**stk38a non-specific serine/threonine protein kinase in Danio rerio**

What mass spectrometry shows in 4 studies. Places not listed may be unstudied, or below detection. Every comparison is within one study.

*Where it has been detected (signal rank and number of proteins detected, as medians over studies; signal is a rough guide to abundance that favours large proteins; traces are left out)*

• PAC2 cells | rank 1700 of 6400 (1 study)
• ventricle | rank 1900 of 5000 (1 study)
• liver | rank 2100 of 5200 (1 study)
• atrium | rank 2200 of 5300 (1 study)
• larval trunk | rank 2900 of 5700 (1 study)